Mus musculus Bcat1 (Branched-chain-amino-acid aminotransferase, cytosolic) [P24288]

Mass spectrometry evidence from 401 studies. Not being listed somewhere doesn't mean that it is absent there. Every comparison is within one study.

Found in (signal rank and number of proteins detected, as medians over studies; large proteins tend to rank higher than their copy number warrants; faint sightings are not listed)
- pluripotent stem cells: #230 of 7000 (1 study)
- midbrain: #270 of 5100 (1 study)
- neuroblastoma tumor: #420 of 8200 (2 studies, 380 to 460)
- NSC-34 cells: #560 of 6300 (1 study)
- embryonic stem cells: #550 of 4900 (26 studies, middle half 320 to 940)
- NIH-3T3 cells: #540 of 4300 (9 studies, middle half 480 to 1500)
- neural retina: #660 of 6200 (2 studies, 550 to 760)
- C2C12 cells: #730 of 7200 (1 study)
- neural stem cells: #700 of 6000 (2 studies, 620 to 780)
- Pfa1 cells: #600 of 4100 (1 study)
- gastruloids: #670 of 5000 (1 study)
- E0771 cells: #740 of 6000 (1 study)
- IMG microglial cells: #870 of 7700 (2 studies, 850 to 890)
- CLU177 cells: #670 of 4100 (1 study)
- Neuro-2a cells: #760 of 5200 (4 studies, 380 to 980)
- primary neurons: #1000 of 9200 (1 study)
- neocortex: #780 of 5100 (1 study)
- N9 microglia: #860 of 6300 (1 study)
- spinal cord: #640 of 3300 (6 studies, 440 to 1100)
- mixed forebrain culture: #660 of 3300 (1 study)
- hypothalamus: #730 of 3900 (9 studies, middle half 710 to 900)
- neural progenitor cells: #800 of 4600 (2 studies, 570 to 1000)
- tenocytes: #930 of 6200 (1 study)
- pre-B cells: #680 of 3100 (1 study)
- ovary: #1000 of 6900 (2 studies, 830 to 1200)
- BV-2 cells: #990 of 6200 (3 studies, 710 to 3300)
- pericytes: #920 of 5000 (1 study)
- BMA3.1A7 cells: #970 of 5500 (1 study)
- blastocyst: #850 of 4200 (5 studies, 660 to 1300)
- CGR8 cells: #1000 of 6000 (1 study)
- thalamus: #960 of 5200 (2 studies, 580 to 1300)
- head: #1000 of 5800 (1 study)
- ventral mesencephalon: #520 of 1500 (1 study)
- medial forebrain bundle: #520 of 1500 (1 study)
- retina: #790 of 3100 (15 studies, middle half 640 to 980)
- cortex: #930 of 4200 (3 studies, 810 to 1000)
- embryonic cerebral cortex: #1100 of 6200 (2 studies, 800 to 1500)
- brainstem: #840 of 3300 (1 study)
- ventral tegmental area: #840 of 3200 (1 study)
- C2C12 myoblasts: #610 of 1700 (1 study)
- urine: #680 of 2000 (1 study)
- nucleus accumbens: #690 of 1900 (3 studies, 600 to 1100)
- peripheral nerve: #870 of 2900 (1 study)
- somites: #1400 of 7500 (1 study)
- morula: #790 of 2400 (4 studies, 680 to 840)
- MPC3 cells: #820 of 2500 (1 study)
- cortical neurons: #1200 of 5200 (8 studies, middle half 770 to 1600)
- embryo: #1200 of 5700 (1 study)
- sciatic nerve: #1200 of 5500 (6 studies, 630 to 1600)
- olfactory bulb: #960 of 3200 (2 studies, 500 to 1400)
- fibroblasts: #1300 of 6400 (2 studies, 790 to 1900)
- granulosa cells: #980 of 3200 (1 study)
- hippocampus: #1100 of 4200 (43 studies, middle half 900 to 1400)
- retinal progenitor cells: #1200 of 4700 (1 study)
- cortical cultures (Mus musculus with Human alphaherpesvirus 1): #1100 of 4100 (1 study)
- corpus callosum: #1300 of 5100 (2 studies, 870 to 1700)
- anterior presomitic mesoderm: #1600 of 7500 (1 study)
- hippocampal CA pyramidal cell layer: #1100 of 3800 (1 study)
- brain: #1300 of 4400 (43 studies, middle half 900 to 1700)
- posterior presomitic mesoderm: #1600 of 7400 (1 study)
- cultured hippocampal neurons: #1300 of 4400 (1 study)
- 8-cell embryo: #1200 of 3900 (2 studies, 1100 to 1300)
- caudate putamen: #750 of 1500 (1 study)
- dorsal root ganglion: #1800 of 7900 (3 studies, 1500 to 2700)
- T cells: #1700 of 7400 (1 study)
- cerebellum: #1200 of 3600 (9 studies, middle half 960 to 1300)
- embryonic fibroblasts: #1500 of 5500 (23 studies, middle half 1000 to 2100)
- cone photoreceptors: #690 of 1100 (1 study)
- striatum: #1500 of 5400 (6 studies, 480 to 2600)
- cerebral cortex: #1400 of 4500 (15 studies, middle half 1100 to 1800)
- hippocampal neurons: #1800 of 7300 (2 studies, 1400 to 2200)
- dentate gyrus: #1300 of 3800 (2 studies, 1200 to 1400)
- MEF cells: #1600 of 5100 (1 study)
- cortical cultures: #1400 of 4200 (1 study)
- RAW264.7 cells: #1600 of 5300 (3 studies, 1200 to 1700)
- CT26 cells: #1000 of 2100 (1 study)
- CD8+ T cells: #1900 of 6600 (13 studies, middle half 1300 to 3200)
- calvarial osteoblasts: #1600 of 4800 (1 study)
- Th17 cells: #1400 of 3100 (1 study)
- cytotoxic T cells: #2000 of 6600 (5 studies, 1500 to 2700)
- cortico-hippocampal neurons: #1500 of 3800 (1 study)
- subcutaneous adipose tissue: #2300 of 8700 (1 study)
- immortalized macrophages: #1800 of 4900 (1 study)
- cancer-associated fibroblasts: #1900 of 5500 (1 study)
- forebrain: #1700 of 4700 (2 studies, 1100 to 2300)
- embryo head: #2200 of 7400 (1 study)
- TtT/GF cells: #1100 of 2000 (1 study)
- J774A.1 cells: #2000 of 5900 (1 study)
- suprachiasmatic nucleus: #1000 of 1500 (1 study)
- lymph node fibroblastic reticular cells: #1400 of 2800 (1 study)
- MutuDC cells: #1900 of 5200 (1 study)
- Pfa1 embryonic fibroblasts: #1200 of 1900 (1 study)
- prefrontal cortex: #2000 of 5600 (4 studies, 1100 to 2400)
- ML-1 cells: #2300 of 7000 (1 study)
- Purkinje cells: #1400 of 2600 (1 study)
- immortalized bone marrow-derived macrophages: #1900 of 5100 (3 studies, 630 to 2100)
- dentate gyrus granule cell layer: #1700 of 3700 (1 study)
- cortical neurons (Mus musculus with West Nile virus): #1900 of 4800 (1 study)
- bone marrow pro/pre-B cells: #1800 of 4200 (1 study)
- cerebrospinal fluid: #1300 of 2000 (2 studies, 1200 to 1300)
- activated CD4+ T cells: #2000 of 4600 (2 studies, 1800 to 2200)
- 3T3-L1 adipocytes: #1600 of 3000 (1 study)
- T-cell blasts: #2000 of 4100 (1 study)
- LLC cells: #2300 of 5500 (1 study)
- visceral adipose tissue: #3000 of 8700 (1 study)
- lens: #1800 of 3200 (1 study)
- lung tumor: #2200 of 4400 (1 study)
- medial prefrontal cortex: #1600 of 2400 (1 study)
- frontal cortex: #2100 of 4200 (1 study)
- mIMCD3 cells: #2500 of 5400 (1 study)
- kidney: #2600 of 5900 (12 studies, middle half 2200 to 3100)
- Th2 cells: #3000 of 7200 (2 studies, 2500 to 3400)
- astrocytes: #2800 of 6200 (1 study)
- activated splenocytes: #2600 of 5000 (1 study)
- B16 cells: #2800 of 5600 (1 study)
- spinal cord stem cell cultures: #3300 of 7700 (1 study)
- lung adenocarcinoma cells: #2800 of 5500 (1 study)
- forebrain excitatory neurons: #2600 of 4700 (1 study)
- cardiac outflow tract: #3100 of 6200 (1 study)
- skin fibroblasts: #2900 of 5400 (1 study)
- CD4+ T cells: #3500 of 7100 (3 studies, 1900 to 4800)
- Hoxb8 progenitor cells: #2900 of 4800 (1 study)
- fetal liver HSPCs: #2600 of 3800 (1 study)
- hippocampal graft (Homo sapiens with Mus musculus): #3700 of 7600 (1 study)
- circle of Willis: #2700 of 4000 (1 study)
- MIN6 cells: #3300 of 5600 (2 studies, 1700 to 4800)
- primary myoblasts: #2900 of 4100 (1 study)
- heart: #3100 of 4800 (1 study)
- B16-F10 cells: #4000 of 7400 (1 study)
- colon epithelial cells: #3200 of 4700 (1 study)
- podocytes: #4100 of 7400 (1 study)
- activated B cells: #4300 of 7800 (2 studies, 2900 to 5700)
- lymph node T cells: #4200 of 7000 (1 study)
- skeletal muscle: #4300 of 6500 (3 studies, 2500 to 4700)
- brown adipose tissue: #4800 of 7900 (1 study)
- brain endothelial cells: #4600 of 7200 (1 study)
- lung fibroblasts: #4600 of 7100 (1 study)
- cultured microglia: #4800 of 7000 (1 study)
- thymus: #5100 of 7900 (2 studies, 4800 to 5500)
- B cells: #5200 of 7500 (1 study)

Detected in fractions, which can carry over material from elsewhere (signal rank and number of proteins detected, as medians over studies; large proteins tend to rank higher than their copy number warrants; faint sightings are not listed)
- hippocampus, cytosol: #600 of 7800 (1 study)
- C2C12 cells, cytoplasm: #600 of 6900 (1 study)
- Renca cells, extracellular vesicles: #240 of 840 (1 study)
- MC38 cells, culture medium: #360 of 1800 (1 study)
- embryonic fibroblasts, cytoplasm: #380 of 2000 (1 study)
- stem cells, chromatin: #580 of 4300 (1 study)
- embryonic stem cells, cytosol: #530 of 3300 (1 study)
- brain and spinal cord, myelin: #620 of 4400 (1 study)
- cerebral cortex, cytosol: #870 of 8200 (1 study)
- mesothelial cells, cytosol: #630 of 4200 (1 study)
- embryonic stem cells, nucleus: #620 of 4200 (1 study)
- cancer-associated fibroblasts, culture medium: #570 of 3400 (1 study)
- retina outer nuclear layer, outer nuclear layer: #580 of 3200 (1 study)
- retina photoreceptor segments, photoreceptor segments: #680 of 3000 (1 study)
- cerebral cortex, synaptosomes: #1100 of 8100 (1 study)
- embryonic fibroblasts, culture medium: #610 of 2300 (2 studies, 220 to 990)
- hippocampus, synaptosomes: #910 of 5000 (3 studies, 860 to 1100)
- hippocampus, P2 membrane fraction: #700 of 2900 (1 study)
- striatum, synaptosomes: #1200 of 7800 (1 study)
- cortical cultures, culture medium (Mus musculus with Human alphaherpesvirus 1): #720 of 2600 (1 study)
- cerebral cortex, synaptoneurosomes: #1400 of 8600 (1 study)
- brain, mitochondria: #880 of 3100 (1 study)
- spinal cord, insoluble fraction: #1000 of 3800 (1 study)
- MH-S cells, extracellular vesicles: #1200 of 4300 (1 study)
- retina, membranes: #1200 of 4200 (1 study)

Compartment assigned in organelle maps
- cytosol: E14TG2a cells

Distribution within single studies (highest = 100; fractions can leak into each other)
- morula 100, blastocyst 94, 8-cell embryo 45, 4-cell embryo 12
- brain 100, kidney 65, liver 31
- brain 100, kidney 8, subcutaneous white adipose tissue 8, gonadal adipose tissue 6, down to bone marrow 6
- dorsal spinal cord 100, sciatic nerve 56, dorsal root ganglion 27, paw skin 2
- fractions of neural stem cells: cytosol 100, whole 46, nucleus 5

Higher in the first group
- low-quality vs standard-quality feeder layer, medium at 16 h, in conditioned medium of lethally irradiated mouse 3T3-J2 fibroblast feeder cells: 7.1× (n=3)
- 8-cell embryo vs 4-cell embryo, in mouse oocytes and preimplantation embryos: 3.2× (n=3)
- LPS + IL-4 stimulation vs naive, in primary B cells from mouse lymph nodes, activated in culture: quantified only in LPS + IL-4 (n=3)
- activated vs naive, in primary B cells from mouse lymph nodes: quantified only in Activated control (n=3)
- LPS and IL-4 (24 h) vs naive, in CD19+ B cells sorted from lymph nodes of adult C57BL/6 mice: quantified only in LPS + IL-4 (n=3)
- TLR9 ligand added vs none, in wild-type B cells stimulated with anti-IgM and anti-CD40, in splenic CD23+ B cells from mice, purified and stimulated in vitro: 2.5× (n=4)
- TLR9 ligand added vs none, in Rock1 knockout B cells stimulated with anti-IgM and anti-CD40, in splenic CD23+ B cells from mice, purified and stimulated in vitro: 2.4× (n=4)
- anti-CD40 (40 h) vs naive, in B cells purified from lymph nodes of adult C57BL/6 mice: quantified only in CD40 (n=3)
- anti-CD40 + IL-4 (40 h) vs naive, in B cells purified from lymph nodes of adult C57BL/6 mice: quantified only in CD40 + IL-4 (n=3)
- anti-IgM (40 h) vs naive, in B cells purified from lymph nodes of adult C57BL/6 mice: quantified only in IgM (n=3)
- anti-IgM + anti-CD40 (40 h) vs naive, in B cells purified from lymph nodes of adult C57BL/6 mice: quantified only in IgM + CD40 (n=3); this study has 2 more such comparisons
- blastocyst vs full-grown oocyte, in blastocysts from C57BL/6J female x PWK/PhJ male mice, cultured in vitro from 8-cell embryos vs full-grown oocytes of C57BL/6J female mice: quantified only in Blastocyst (n=2)
- FOXO inhibitor vs none, both under mTOR inhibitor for 5 days, in single pre-implantation mouse embryos: 2× (n=4)
- GATA-2 -77 enhancer mutant vs wild type, in FACS-sorted blood progenitor cells from mice: 3.8× (n=3)
- leukemia with heterozygous mutant IL7R vs control pro/pre-B cells, in sorted CD45-intermediate B220-intermediate IgM-negative pro- and pre-B cell precursors from bone marrow of mice: 2.6× (n=3)
- 4 weeks vs 1 week of age, in brain of C57BL/6J mice: 1.6× (n=9)
- sorafenib vs DMSO, in C2C12 mouse myotubes: 2.5× (n=3)
- CD3/CD28 activation for 24 h vs non-stimulated, empty vector, in primary CD4+ T cells from mice transduced with an empty vector: 2.2× (n=4)
- CD3/CD28 activation for 48 h vs non-stimulated, empty vector, in primary CD4+ T cells from mice transduced with an empty vector: 2.3× (n=4)
- CD3/CD28 stimulation for 48 h vs not stimulated, Foxk1 knockout, in CD8+ T cells from wild-type mice: quantified only in KO 48 h (n=4)
- Usp30 knockout vs wild type, IL-2 maintained, in in vitro activated cytotoxic T lymphocytes from mouse, maintained in IL-2: 1.6× (n=4)
- Usp30 knockout vs wild type, both restimulated with anti-CD3 for 4.5 h plus cycloheximide, in in vitro activated cytotoxic T lymphocytes from mouse, maintained in IL-2: 1.6× (n=4)
- day 3 vs day 0 of reprogramming, wild-type, in mouse embryonic fibroblasts and early iPSC colonies during reprogramming with Yamanaka factors: 3× (n=3)
- 2i + LIF medium vs serum + LIF medium, in 46C mouse embryonic stem cells: 2× (n=2)
- Elp3 knockout vs control, both DMSO, in mouse EPP2 pancreatic cancer cells with doxycycline-induced Cas9: 1.9× (n=5)
- Ctu1 knockout vs control, both with 50 nM rapamycin, in mouse EPP2 pancreatic cancer cells with doxycycline-induced Cas9: 1.6× (n=5)
- Elp3 knockout vs control, both with 50 nM rapamycin, in mouse EPP2 pancreatic cancer cells with doxycycline-induced Cas9: 1.5× (n=5)
- LPS (24 h) vs untreated, in wild type cells, in immortalized adult-derived mouse microglial (IMG) cells: 2× (n=3)
- LPS (24 h) vs untreated, in Kdm5b knockout cells, in immortalized adult-derived mouse microglial (IMG) cells: 2.2× (n=3)
- Kdm5b knockout pool vs wild type, both with 50 mM ethanol for 24 h, in immortalized adult-derived mouse microglial (IMG) cells: 1.6× (n=3)
- Pam3CSK4 (100 ng/mL, 6 h) vs untreated, in immortalized bone-marrow-derived macrophages from mice: 2.9× (n=3)
- extracellular Kdo2-lipid A (1 ng/mL, 24 h) vs untreated, in immortalized bone-marrow-derived macrophages from mice: 1.7× (n=3)
- transfected Kdo2-lipid A (1 ng/mL, 24 h) vs untreated, in immortalized bone-marrow-derived macrophages from mice: 2.1× (n=3)
- Pam3CSK4 priming then transfected Kdo2-lipid A vs untreated, in immortalized bone-marrow-derived macrophages from mice: 2.8× (n=3)
- Pam3CSK4 priming then transfected lipid IVa vs untreated, in immortalized bone-marrow-derived macrophages from mice: 2.8× (n=3)
- LPS (6 h) vs untreated, in immortalized mouse macrophages (wild type): 2.1× (n=3)
- LPS (24 h) vs untreated, in immortalized mouse macrophages (wild type): 3× (n=3)
- LPS (6 h) vs untreated, in MARCKS knockout cells, in immortalized mouse macrophages with CRISPR MARCKS knockout: 2.5× (n=3)
- LPS (24 h) vs untreated, in MARCKS knockout cells, in immortalized mouse macrophages with CRISPR MARCKS knockout: 3.4× (n=3)
- high-fat diet-induced obesity vs chow-fed control, in inguinal white adipose tissue of adult male C57BL/6J mice: quantified only in high-fat diet (n=5)
- 4 weeks vs 1 week of age, in kidney of C57BL/6J mice: quantified only in 4 weeks (n=10)
- low arginine vs normal arginine medium, both with DMSO, in mouse MBEC4 brain microvascular endothelial cells: 1.9× (n=3)
- low arginine vs normal arginine medium, both with GCN2iB, in mouse MBEC4 brain microvascular endothelial cells: 1.6× (n=3)
- Ndufs4 knockout vs non-targeting control, in allograft tumors of mouse melanoma cells grown in C57BL/6 mice: 1.5× (n=4)
- morula vs 8-cell embryo, in mouse oocytes and pre-implantation embryos, zona pellucida removed: quantified only in Morula (n=2)
- morula vs 8-cell embryo, in mouse oocytes and preimplantation embryos: 2.2× (n=3)
- E15.5 vs E14, in neocortex lysate of CD-1 mice: 1.8× (n=3)
- valinomycin vs vehicle, in mouse NIH-3T3 fibroblasts: 2.2× (n=3)
- Mfn2 knockout vs control, at 8 weeks, in YFP-high sorted Purkinje neurons of mice: 1.8× (n=3)
- Pkp2 conditional knockout vs control, in right ventricle of mice: 1.6× (n=5)
- 14-week-old vs 4-week-old females, in sciatic nerve of C57BL/6J mice: 1.6× (n=3)
- high-fat diet vs control diet, in subcutaneous white adipose tissue of adult male C57BL/6 mice: 2.1× (n=6)

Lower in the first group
- trametinib plus nintedanib (3 days) vs untreated, in secreted proteins in concentrated culture supernatant of mouse 9091 pancreatic cancer cells: 2.7× (n=3)
- trametinib plus nintedanib (7 days) vs untreated, in secreted proteins in concentrated culture supernatant of mouse 9091 pancreatic cancer cells: quantified only in 9091 control (n=3)
- Myc knockout vs control, in splenic follicular B cells from mice, sorted and activated in culture with anti-IgM and IL-4 for 24 h: 2.5× (n=3)
- rapamycin vs no rapamycin, both with anti-IgM + anti-CD40 + IL-4, in primary B cells from mouse lymph nodes, activated in culture: 4× (n=3)
- mTOR inhibitor (2 days) vs normal E4.5, in single pre-implantation mouse embryos: 1.9× (n=5)
- mTOR inhibitor (5 days) vs normal E4.5, in single pre-implantation mouse embryos: 3.8× (n=4)
- Zbed6 knockout vs wild type, in C2C12 mouse myoblast cells: 2.9×
- PD184352 (2 uM) vs no inhibitor, both GP33-stimulated for 24 h, in CD8 T cells sorted from lymph nodes of P14 TCR-transgenic mice after in vitro peptide stimulation: 2.7× (n=3)
- Beng50 vs untreated, wild-type cells, in cultured mouse cells with wild-type ZNG1: 1.6× (n=4)
- CYLD-deficient vs wild-type, day 3 of reprogramming, in mouse embryonic fibroblasts and early iPSC colonies during reprogramming with Yamanaka factors: 2.5× (n=3)
- CYLD-deficient vs wild-type, day 4 of reprogramming, in mouse embryonic fibroblasts and early iPSC colonies during reprogramming with Yamanaka factors: 2.1× (n=3)
- 48 h of epiblast-like cell induction vs untreated, in mouse embryonic stem cells (E14TG2a) differentiated towards epiblast-like cells: 2× (n=4)
- 72 h of epiblast-like cell induction vs untreated, in mouse embryonic stem cells (E14TG2a) differentiated towards epiblast-like cells: 2.5× (n=4)
- serum/LIF steady state vs 2iL ground state, in mouse E14Tg2a embryonic stem cells: 2.5× (n=3)
- epiblast-like stem cells (72 h) vs 2iL ground state, in mouse E14Tg2a embryonic stem cells: 4.8× (n=3)
- 2iL to serum/LIF for 3 days vs 2iL, in mouse E14Tg2a embryonic stem cells: 3.7× (n=3)
- 2iL to serum/LIF for 7 days vs 2iL, in mouse E14Tg2a embryonic stem cells: 3.3× (n=3); this study has 2 more such comparisons
- epiblast-like cells (48 h differentiation) vs naive embryonic stem cells, both wild type, in epiblast-like cells differentiated for 48 h from mouse J1 embryonic stem cells vs naive mouse J1 embryonic stem cells cultured in 2i/LIF: 2× (n=3)
- 50 nM rapamycin (40 h) vs DMSO in Elp3 knockout cells, in mouse EPP2 pancreatic cancer cells with doxycycline-induced Cas9: 1.6× (n=5)
- 48 h vs 0 h, in mouse embryonic stem cell-derived gastruloids: 1.7× (n=3)
- medium from Atg7 knockout adipocytes vs medium from wild type adipocytes, both on high-fat diet, in medium conditioned for 24 h by gonadal white adipose tissue adipocytes from high-fat-diet-fed mice: 2.3× (n=4)
- hypoxia (10% O2) 48 h vs normoxia, in mouse HL-1 cardiomyocyte cells: 2.6× (n=3)
- day 4 neutrophils vs day 0 progenitors, control cells, in neutrophils differentiated from mouse Hoxb8 cells for 4 days vs mouse Hoxb8 cell-derived progenitors, before differentiation: quantified only in d0 control (n=3)
- ischemia-reperfusion injury vs sham, both on control diet, in kidney of male mice: 1.9× (n=3)
- postnatal day 1 vs embryonic day 15.5, wild type, in whole lenses of postnatal day 1 C57BL/6J mice vs whole lenses of embryonic day 15.5 C57BL/6J mice: 1.4× (n=3)
- 450 mOsm/l medium vs 350 mOsm/l control, both at 37 °C, in quiescent primary lung fibroblasts from mice, grown to confluence in culture: 1.5× (n=2)
- 32 °C vs 37 °C, both in 350 mOsm/l medium, in quiescent primary lung fibroblasts from mice, grown to confluence in culture: 2× (n=2)
- cisplatin-treated repopulating lesions vs vehicle-treated central lesions, in microdissected small cell lung cancer tumor areas from formalin-fixed lungs of RPF genetically engineered mice: quantified only in Vehicle (n=4)
- cisplatin-treated alveolar lesions vs vehicle-treated central lesions, in microdissected small cell lung cancer tumor areas from formalin-fixed lungs of RPF genetically engineered mice: quantified only in Vehicle (n=3)
- RNF185 shRNA knockdown vs empty pLKO vector control, in mouse prostate cancer MPC3 cells: 4.8× (n=3)

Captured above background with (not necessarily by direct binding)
- BioID2-CLUH vs GFP-BioID2, in streptavidin pull-downs of biotinylated proteins from embryoid bodies derived from mouse E14 embryonic stem cells: quantified only in EB BioID2-CLUH (n=3)
- APEX2-CCNF biotinylation with biotin-phenol vs without biotin-phenol, in streptavidin pull-downs from mouse N2a cells stably expressing myc-APEX2-CCNF: 2.7× (n=3)
- APEX2 labeling vs APEX2-negative control, in streptavidin pull-downs from striatum of adult mice with APEX2 expressed in dopaminergic neurons: 7.9× (n=4)

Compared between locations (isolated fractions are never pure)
- isolated brain endothelial cells vs full brain tissue, in Mus musculus: 160× lower (n=4)
- dentate gyrus granule cells vs CA pyramidal cells, in Mus musculus: 1.7× lower (n=2)
- dorsal spinal cord vs dorsal root ganglia, in Mus musculus: 3.7× higher (n=6)
- BFP-positive vs reporter-negative cells, in FACS-sorted cells from mouse embryonic stem cell-derived gastruloids: 2.1× higher (n=3)
- RFP-positive vs reporter-negative cells, in FACS-sorted cells from mouse embryonic stem cell-derived gastruloids: 2.9× lower (n=3)
- kidney vs brain, in Mus musculus: 1.7× lower (n=2)
- kidney vs brain, in Mus musculus: 1.6× lower (n=2)
- liver vs brain, in Mus musculus: 1.5× lower (n=2)
- liver vs brain, in Mus musculus: 3.2× lower (n=2)
- nucleus vs whole cell input, in mouse neural stem cells: 9.6× lower (n=4)
- nucleus vs cytosol, in mouse neural stem cells: 21× lower (n=4)
- CD8+ vs CD4+ T-cell blast lysate, in Mus musculus T-cell blasts: 2.4× higher (n=3)